lsrF 3-hydroxy-5-phosphonooxypentane-2,4-dione thiolase in Escherichia coli

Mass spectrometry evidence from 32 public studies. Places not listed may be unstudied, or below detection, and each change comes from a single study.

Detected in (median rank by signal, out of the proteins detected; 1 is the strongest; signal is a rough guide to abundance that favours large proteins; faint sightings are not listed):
- bdelloplasts (Escherichia coli with Bdellovibrio bacteriovorus): rank 140 of 670 (1 study)
- cultured cells (Escherichia coli with Escherichia phage hildybeyeler): rank 690 of 2400 (1 study)
- cultured cells: rank 630 of 1900 (22 studies, middle half 430 to 1100)
- adhered cells: rank 530 of 1000 (1 study)
- biofilm: rank 820 of 2400 (1 study)
- cultured cells (Escherichia coli with Escherichia virus T7): rank 1300 of 2700 (1 study)

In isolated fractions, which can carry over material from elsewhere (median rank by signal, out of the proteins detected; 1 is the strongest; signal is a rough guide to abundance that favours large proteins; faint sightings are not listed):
- cultured cells, soluble high molecular weight fraction: rank 190 of 1800 (1 study)

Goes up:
- CP4-57 prophage deletion vs wild type, mid-log in LB — Escherichia coli BW25113 cultures — 1.8x (n=3)
- ssrA deletion vs wild type, mid-log in LB — Escherichia coli BW25113 cultures — 1.7x (n=3)
- ssrA deletion vs wild type, both with pMW118 vector — Escherichia coli BW25113 cultures carrying the pMW118 vector — 1.5x (n=3)
- fur deletion vs wild type, aerobic growth — Escherichia coli K-12 MG1655 cells grown in MOPS glucose minimal medium — 2.2x (n=3)
- fur ryhB double deletion vs wild type, aerobic growth — Escherichia coli K-12 MG1655 cells grown in MOPS glucose minimal medium — 2.8x (n=3)
- rpoB H526Y mutant vs wild type — Escherichia coli MG1655 cultures grown to mid-log phase — 2.9x (n=3)
- Resc4 expression vs natural metC expression — soluble fraction of E. coli delta metC cells grown in minimal medium to stationary phase — 1.6x (n=3)

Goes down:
- pta mutant vs wild type — Escherichia coli cells — 4.1x (n=3)
- nanopillar surface NW-850-5 vs smooth titanium control surface — Escherichia coli K12 cells recovered from titanium discs after 24 h — 1.4x (n=3)
- aerobic vs anaerobic growth, wild type — Escherichia coli K-12 MG1655 cells grown in MOPS glucose minimal medium — 8.5x (n=3)
- 90 min outgrowth vs stationary phase (0 min) — Escherichia coli K-12 cells growing in LB — 4.8x (n=2)
- lon E240K suppressor vs rnpA49 parent, both at 30 C — Escherichia coli K-12 MG1655 cultures — 1.9x (n=2)
- lon E240K suppressor vs rnpA49 parent, both at 40 C — Escherichia coli K-12 MG1655 cultures — 1.6x (n=2)
- 5x rnpA49 amplification vs rnpA49 parent, both at 30 C — Escherichia coli K-12 MG1655 cultures — 1.5x (n=2)
- 5x rnpA49 amplification vs rnpA49 parent, both at 40 C — Escherichia coli K-12 MG1655 cultures — 1.3x (n=2)
- evolved K4Me1 vs K4e parental strain, during mevalonate production — engineered formatotrophic Escherichia coli K4 strains carrying the mevalonate pathway plasmid — 2.4x (n=4)
- evolved K4Me2 vs K4e parental strain, during mevalonate production — engineered formatotrophic Escherichia coli K4 strains carrying the mevalonate pathway plasmid — 2.1x (n=4)
- evolved K4Me1 vs K4e parental strain — engineered formatotrophic Escherichia coli K4 strains — 1.6x (n=3)
- evolved K4Me2 vs K4e parental strain — engineered formatotrophic Escherichia coli K4 strains — 1.6x (n=3)

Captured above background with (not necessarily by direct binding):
- PL4 probe enrichment vs DMSO — probe-labelled proteins enriched from live Escherichia coli K12 ΔpdxJ cells — 2.2x (n=3)
- PL7 probe enrichment vs DMSO — probe-labelled proteins enriched from live Escherichia coli K12 ΔpdxJ cells — 2.3x (n=3)
- PL8 probe enrichment vs DMSO — probe-labelled proteins enriched from live Escherichia coli K12 ΔpdxJ cells — 2x (n=3)
- PL10 probe enrichment vs DMSO — probe-labelled proteins enriched from live Escherichia coli K12 ΔpdxJ cells — 2.9x (n=3)
- DXPS-ABP 1 adduct pull-down vs biotin control — pull-downs from Escherichia coli MG1655 lysate with immobilized DXPS-ABP 1 adducts — 2.5x (n=3, technical repeats)